Title: Mitochondrial cytochrome c (5564878), Aedes aegypti

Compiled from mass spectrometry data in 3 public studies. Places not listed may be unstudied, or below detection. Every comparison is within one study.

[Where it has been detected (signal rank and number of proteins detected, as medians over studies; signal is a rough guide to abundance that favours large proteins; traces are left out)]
midgut  rank 79 of 2900 (1 study)
testis (Aedes aegypti with Wolbachia pipientis)  rank 300 of 2400 (1 study)
larva  rank 210 of 860 (1 study)
embryo (Aedes aegypti with Wolbachia pipientis)  rank 710 of 1000 (1 study)